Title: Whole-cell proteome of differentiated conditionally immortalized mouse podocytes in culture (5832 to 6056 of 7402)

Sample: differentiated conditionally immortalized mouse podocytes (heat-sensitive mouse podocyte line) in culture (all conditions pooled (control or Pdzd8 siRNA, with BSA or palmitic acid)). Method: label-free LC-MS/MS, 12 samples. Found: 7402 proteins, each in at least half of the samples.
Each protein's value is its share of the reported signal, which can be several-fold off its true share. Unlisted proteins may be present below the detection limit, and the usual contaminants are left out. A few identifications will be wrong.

Histone-lysine N-methyltransferase EHMT1 (Ehmt1): 2.9 ppm; 5-azacytidine-induced protein 2 (Azi2): 2.9 ppm; Squalene monooxygenase (Sqle): 2.9 ppm; Protein FAM193A (Fam193a): 2.9 ppm; Ribosomal RNA processing protein 36 homolog (Rrp36): 2.9 ppm; Nicotinamide/nicotinic acid mononucleotide adenylyltransferase 1 (Nmnat1): 2.9 ppm; Protein FAM32A (Fam32a): 2.9 ppm; N-alpha-acetyltransferase 80 (Naa80): 2.9 ppm; MAP3K12-binding inhibitory protein 1 (Mbip): 2.9 ppm; Lysine-specific demethylase 4A (Kdm4a): 2.9 ppm; Leiomodin-1 (Lmod1): 2.9 ppm; ATP synthase subunit s, mitochondrial (Dmac2l): 2.9 ppm; Receptor expression-enhancing protein 4 (Reep4): 2.9 ppm; Protein APCDD1 (Apcdd1): 2.9 ppm; Ribonuclease H1 (Rnaseh1): 2.9 ppm.
Mitochondrial thiamine pyrophosphate carrier (Slc25a19): 2.9 ppm; Lysophosphatidylcholine acyltransferase 1 (Lpcat1): 2.9 ppm; Bridge-like lipid transfer protein family member 2 (Bltp2): 2.9 ppm; Iron-responsive element-binding protein 2 (Ireb2): 2.9 ppm; Putative E3 ubiquitin-protein ligase UBR7 (Ubr7): 2.9 ppm; Migration and invasion enhancer 1 (Mien1): 2.9 ppm; Cyclic AMP-dependent transcription factor ATF-6 beta (Atf6b): 2.8 ppm; Probable ATP-dependent RNA helicase DDX52 (Ddx52): 2.8 ppm; Dual specificity mitogen-activated protein kinase kinase 6 (Map2k6): 2.8 ppm; Protein O-mannosyl-transferase TMTC4 (Tmtc4): 2.8 ppm; Solute carrier family 25 member 35 (Slc25a35): 2.8 ppm; Pygopus 2 (Pygo2): 2.8 ppm; Cytochrome P450 CYP4F16 (Cyp4f16): 2.8 ppm; Ubiquitin carboxyl-terminal hydrolase 53 (Usp53): 2.8 ppm; Protein ELFN1 (Elfn1): 2.8 ppm.
Transcription factor 12 (Tcf12): 2.8 ppm; TM2 domain-containing protein 1 (Tm2d1): 2.8 ppm; Growth/differentiation factor 11 (Gdf11): 2.8 ppm; Transcription elongation factor A protein-like 8 (Tceal8): 2.8 ppm; N-acetyllactosaminide beta-1,3-N-acetylglucosaminyltransferase 2 (B3GNT2): 2.8 ppm; Protein-lysine N-methyltransferase EEF2KMT (Eef2kmt): 2.8 ppm; Phosphoglycerate mutase 2 (Pgam2): 2.8 ppm; Acyl-coenzyme A diphosphatase FITM2 (Fitm2): 2.8 ppm; Chromodomain Y-like protein (Cdyl): 2.8 ppm; 28S rRNA (cytosine-C(5))-methyltransferase (Nsun5): 2.8 ppm; TBC1 domain family member 2B (Tbc1d2b): 2.8 ppm; Cyclic AMP-dependent transcription factor ATF-2 (Atf2): 2.8 ppm; SPARC-like protein 1 (Sparcl1): 2.8 ppm; Ras-related protein Rap-2c (Rap2c): 2.8 ppm; B-cell CLL/lymphoma 7 protein family member C (Bcl7c): 2.8 ppm.
Phospholipase A and acyltransferase 3 (Plaat3): 2.8 ppm; Polypeptide N-acetylgalactosaminyltransferase 4 (Galnt4): 2.8 ppm; RNA-binding protein NOB1 (Nob1): 2.8 ppm; Bromodomain-containing protein 9 (Brd9): 2.8 ppm; Programmed cell death protein 10 (Pdcd10): 2.8 ppm; Voltage-gated potassium channel subunit beta-2 (Kcnab2): 2.8 ppm; Anaphase-promoting complex subunit 10 (Anapc10): 2.8 ppm; Ran-binding protein 6 (Ranbp6): 2.8 ppm; GTPase Era, mitochondrial (Eral1): 2.8 ppm; StAR-related lipid transfer protein 7, mitochondrial (Stard7): 2.8 ppm; Inhibitor of Bruton tyrosine kinase (Ibtk): 2.8 ppm; E3 ubiquitin-protein ligase Praja-1 (Pja1): 2.8 ppm; Microspherule protein 1 (Mcrs1): 2.7 ppm; Splicing factor Cactin (Cactin): 2.7 ppm; Kelch-like protein 21 (Klhl21): 2.7 ppm.
Transient receptor potential cation channel subfamily M member 7 (Trpm7): 2.7 ppm; Ribonuclease 3 (Drosha): 2.7 ppm; U2 small nuclear ribonucleoprotein auxiliary factor 35 kDa subunit-related protein 2-like (Zrsr2-ps1): 2.7 ppm; U4/U6.U5 small nuclear ribonucleoprotein 27 kDa protein (Snrnp27): 2.7 ppm; Sestrin-1 (Sesn1): 2.7 ppm; Probable ribonuclease ZC3H12C (Zc3h12c): 2.7 ppm; Galactose mutarotase (Galm): 2.7 ppm; Proline-rich protein 3 (Prr3): 2.7 ppm; Formin-binding protein 4 (Fnbp4): 2.7 ppm; Oxysterol-binding protein (Osbpl7): 2.7 ppm; Putative pre-mRNA-splicing factor ATP-dependent RNA helicase DHX32 (Dhx32): 2.7 ppm; Phosphatidylcholine-sterol acyltransferase (Lcat): 2.7 ppm; Gem-associated protein 8 (Gemin8): 2.7 ppm; Putative peptidyl-tRNA hydrolase PTRHD1 (Ptrhd1): 2.7 ppm; Amyloid protein-binding protein 2 (Appbp2): 2.7 ppm.
Tubulin beta-3 chain (Tubb3): 2.7 ppm; Mitogen-activated protein kinase kinase kinase kinase 2 (Map4k2): 2.7 ppm; Enoyl-CoA hydratase domain-containing protein 2, mitochondrial (Echdc2): 2.7 ppm; Ras-related protein Rab-38 (Rab38): 2.7 ppm; PHD finger protein 21A (Phf21a): 2.7 ppm; Cyclin-dependent kinase 17 (Cdk17): 2.7 ppm; RAB6A-GEF complex partner protein 2 (Rgp1): 2.7 ppm; DnaJ homolog subfamily C member 28 (Dnajc28): 2.7 ppm; Polypyrimidine tract-binding protein 2 (Ptbp2): 2.7 ppm; Histone deacetylase 5 (Hdac5): 2.7 ppm; WAS/WASL-interacting protein family member 1 (Wipf1): 2.7 ppm; RUS family member 1 (Rusf1): 2.7 ppm; Probable ATP-dependent RNA helicase DDX10 (Ddx10): 2.7 ppm; Metal cation symporter ZIP14 (Slc39a14): 2.7 ppm; Forkhead box protein K2 (Foxk2): 2.7 ppm.
WD repeat-containing protein 55 (Wdr55): 2.7 ppm; Flt3-interacting zinc finger protein 1 (Fiz1): 2.6 ppm; Beta-arrestin-2 (Arrb2): 2.6 ppm; Btk-PH-domain binding protein (Mllt1): 2.6 ppm; Myotubularin-related protein 11 (Mtmr11): 2.6 ppm; DGAT1/2-independent enzyme synthesizing storage lipids (Tmem68): 2.6 ppm; Zinc finger MYND domain-containing protein 11 (Zmynd11): 2.6 ppm; BCL2/adenovirus E1B 19 kDa protein-interacting protein 3 (Bnip3): 2.6 ppm; HAUS augmin-like complex subunit 7 (Haus7): 2.6 ppm; tRNA wybutosine-synthesizing protein 5 (Tyw5): 2.6 ppm; Protein furry homolog (Fry): 2.6 ppm; Glycoprotein-N-acetylgalactosamine 3-beta-galactosyltransferase 1 (C1galt1): 2.6 ppm; Bombesin receptor-activated protein C6orf89 homolog (Q99KU6): 2.6 ppm; Coiled-coil domain-containing protein 117 (Ccdc117): 2.6 ppm; Low-density lipoprotein receptor class A domain-containing protein 4 (Ldlrad4): 2.6 ppm.
SLIT-ROBO Rho GTPase-activating protein 3 (Srgap3): 2.6 ppm; Ubiquitin carboxyl-terminal hydrolase MINDY-2 (Mindy2): 2.6 ppm; DNA-directed RNA polymerase I subunit RPA43 (Polr1f): 2.6 ppm; EEIG family member 2 (Eeig2): 2.6 ppm; TP53-regulated inhibitor of apoptosis 1 (Triap1): 2.6 ppm; Tetratricopeptide repeat protein 14 (Ttc14): 2.6 ppm; Calcium/calmodulin-dependent protein kinase kinase 1 (Camkk1): 2.6 ppm; Transmembrane protein 186 (Tmem186): 2.6 ppm; Hyccin (Hycc1): 2.6 ppm; Integrin beta-1-binding protein 1 (Itgb1bp1): 2.6 ppm; Leishmanolysin-like peptidase (Lmln): 2.6 ppm; N-acylneuraminate-9-phosphatase (Nanp): 2.6 ppm; Guanine nucleotide exchange factor C9orf72 homolog (C9orf72): 2.6 ppm; DnaJ homolog subfamily C member 24 (Dnajc24): 2.6 ppm; Y+L amino acid transporter 2 (Slc7a6): 2.6 ppm.
Large ribosomal subunit protein bL20m (Mrpl20): 2.6 ppm; Probable tRNA (uracil-O(2)-)-methyltransferase (Trmt44): 2.6 ppm; Metallo-beta-lactamase domain-containing protein 1 (Mblac1): 2.6 ppm; Splicing factor 3B subunit 6 (Sf3b6): 2.5 ppm; E3 ubiquitin-protein ligase RNF4 (Rnf4): 2.5 ppm; Zinc finger protein 644 (Zfp644): 2.5 ppm; Centrosomal protein of 131 kDa (Cep131): 2.5 ppm; Sorting nexin-15 (Snx15): 2.5 ppm; F-BAR and double SH3 domains protein 2 (Fchsd2): 2.5 ppm; BTB/POZ domain-containing protein 9 (Btbd9): 2.5 ppm; Lysosomal cobalamin transporter ABCD4 (Abcd4): 2.5 ppm; Coiled-coil domain-containing protein 134 (Ccdc134): 2.5 ppm; E3 SUMO-protein ligase PIAS1 (Pias1): 2.5 ppm; Ragulator complex protein LAMTOR2 (Lamtor2): 2.5 ppm; MAD2L1-binding protein (Mad2l1bp): 2.5 ppm.
C2 domain-containing protein 2 (C2cd2): 2.5 ppm; Transmembrane and coiled-coil domains protein 1 (Tmcc1): 2.5 ppm; Histone acetyltransferase type B catalytic subunit (Hat1): 2.5 ppm; Succinate dehydrogenase cytochrome b560 subunit, mitochondrial (Sdhc): 2.5 ppm; Ras-related GTP-binding protein A (Rraga): 2.5 ppm; Kinesin-like protein KIF14 (Kif14): 2.5 ppm; E3 ubiquitin-protein ligase ZFP91 (Zfp91): 2.5 ppm; GATOR1 complex protein NPRL2 (Nprl2): 2.5 ppm; Ankyrin repeat- and BTB/POZ domain-containing protein 3 (Abtb3): 2.5 ppm; Acyl-coenzyme A thioesterase THEM4 (Them4): 2.5 ppm; tRNA pseudouridine synthase-like 1 (Pusl1): 2.5 ppm; Peroxisome biogenesis factor 10 (Pex10): 2.5 ppm; Bcl-2-like protein 2 (Bcl2l2): 2.5 ppm; Thrombospondin type-1 domain-containing protein 7A (Thsd7a): 2.5 ppm; FYVE, RhoGEF and PH domain-containing protein 1 (Fgd1): 2.5 ppm.
Probable proline--tRNA ligase, mitochondrial (Pars2): 2.5 ppm; FK506-binding protein-like (Fkbpl): 2.5 ppm; Malonyl-CoA-acyl carrier protein transacylase, mitochondrial (Mcat): 2.5 ppm; RIKEN cDNA 2410002F23 gene (2410002F23Rik): 2.5 ppm; Carbonic anhydrase 3 (Ca3): 2.5 ppm; Protein Aster-A (Gramd1a): 2.5 ppm; H-2 class I histocompatibility antigen, D-37 alpha chain (H2-T23): 2.5 ppm; Nuclear protein AMMECR1 (Ammecr1): 2.5 ppm; Leucine zipper putative tumor suppressor 2 (Lzts2): 2.5 ppm; E3 ubiquitin-protein ligase RNF135 (Rnf135): 2.5 ppm; EKC/KEOPS complex subunit Lage3 (Lage3): 2.5 ppm; H/ACA ribonucleoprotein complex non-core subunit NAF1 (Naf1): 2.5 ppm; Mediator of RNA polymerase II transcription subunit 25 (Med25): 2.5 ppm; Translation factor Guf1, mitochondrial (Guf1): 2.5 ppm; Mid1-interacting protein 1 (Mid1ip1): 2.5 ppm.
Alpha-1B adrenergic receptor (Adra1b): 2.4 ppm; Arf-GAP with SH3 domain, ANK repeat and PH domain-containing protein 3 (Asap3): 2.4 ppm; Calcineurin binding protein 1 (Cabin1): 2.4 ppm; TATA-box binding protein associated factor 4 (Taf4): 2.4 ppm; Lysophospholipid acyltransferase LPCAT4 (Lpcat4): 2.4 ppm; Codanin-1 (Cdan1): 2.4 ppm; Mediator of RNA polymerase II transcription subunit 30 (Med30): 2.4 ppm; Centrosomal protein of 135 kDa (Cep135): 2.4 ppm; Enhancer of filamentation 1 (Nedd9): 2.4 ppm; UDP-glucuronosyltransferase 1A6 (Ugt1a6): 2.4 ppm; tRNA selenocysteine 1-associated protein 1 (Trnau1ap): 2.4 ppm; BRCA1-A complex subunit Abraxas 1 (Abraxas1): 2.4 ppm; E3 ubiquitin-protein ligase ZNRF1 (Znrf1): 2.4 ppm; Zinc finger and SCAN domain-containing protein 26 (Zscan26): 2.4 ppm; Band 4.1-like protein 4A (Epb41l4a): 2.4 ppm.
Potassium channel tetramerisation domain containing 18 (Kctd18): 2.4 ppm; AN1-type zinc finger protein 5 (Zfand5): 2.4 ppm; SPT3, SAGA and STAGA complex component (Supt3): 2.4 ppm; G1/S-specific cyclin-D2 (Ccnd2): 2.4 ppm; Chromobox protein homolog 8 (Cbx8): 2.4 ppm; Golgin-45 (Blzf1): 2.4 ppm; Splicing factor 3B subunit 5 (Sf3b5): 2.4 ppm; Axin-1 (Axin1): 2.4 ppm; Methionine aminopeptidase 1D, mitochondrial (Metap1d): 2.4 ppm; Protein MTSS 1 (Mtss1): 2.4 ppm; Zinc finger CCHC domain-containing protein 24 (Zcchc24): 2.4 ppm; Meiosis regulator and mRNA stability factor 1 (Marf1): 2.4 ppm; Cysteine protease ATG4C (Atg4c): 2.4 ppm; ATPase family gene 2 protein homolog B (Afg2b): 2.4 ppm; Zinc finger protein 809 (Zfp809): 2.4 ppm.
Prostate androgen-regulated mucin-like protein 1 homolog (Parm1): 2.4 ppm; GON-4-like protein (Gon4l): 2.4 ppm; Translation initiation factor eIF2B subunit alpha (Eif2b1): 2.4 ppm; TNF receptor-associated factor 2 (Traf2): 2.4 ppm; Pyridoxal phosphate phosphatase PHOSPHO2 (Phospho2): 2.3 ppm; Vesicle-associated membrane protein 8 (Vamp8): 2.3 ppm; Probable ATP-dependent RNA helicase DHX34 (Dhx34): 2.3 ppm; Interferon-related developmental regulator 1 (Ifrd1): 2.3 ppm; U3 small nucleolar RNA-associated protein 25 homolog (Utp25): 2.3 ppm; Lysine-specific demethylase 3A (Kdm3a): 2.3 ppm; ATP-dependent RNA helicase DDX55 (Ddx55): 2.3 ppm; Polyribonucleotide 5'-hydroxyl-kinase Clp1 (Clp1): 2.3 ppm; Patatin-like phospholipase domain-containing protein 7 (Pnpla7): 2.3 ppm; Pre-mRNA-splicing factor CWC25 homolog (Cwc25): 2.3 ppm; Serine/threonine-protein kinase DCLK1 (Dclk1): 2.3 ppm.
NADH dehydrogenase [ubiquinone] 1 beta subcomplex subunit 7 (Ndufb7): 2.3 ppm; Bcl-2-related ovarian killer protein (Bok): 2.3 ppm; Phytanoyl-CoA dioxygenase domain-containing protein 1 (Phyhd1): 2.3 ppm; FHF complex subunit HOOK-interacting protein 1A (Fhip1a): 2.3 ppm; Protein AF-9 (Mllt3): 2.3 ppm; Solute carrier family 25 member 16 (Slc25a16): 2.3 ppm; Interleukin-17 receptor C (Il17rc): 2.3 ppm; Three-prime repair exonuclease 1 (Trex1): 2.3 ppm; Ubiquitin carboxyl-terminal hydrolase 22 (Usp22): 2.3 ppm; Endoplasmic reticulum-Golgi intermediate compartment protein 2 (Ergic2): 2.3 ppm; GTP-binding protein 10 (Gtpbp10): 2.3 ppm; DDB1- and CUL4-associated factor 13 (Dcaf13): 2.3 ppm; General transcription factor II-I repeat domain-containing protein 1 (Gtf2ird1): 2.3 ppm; Bax inhibitor 1 (Tmbim6): 2.3 ppm; PR domain containing 2, with ZNF domain (Prdm2): 2.3 ppm.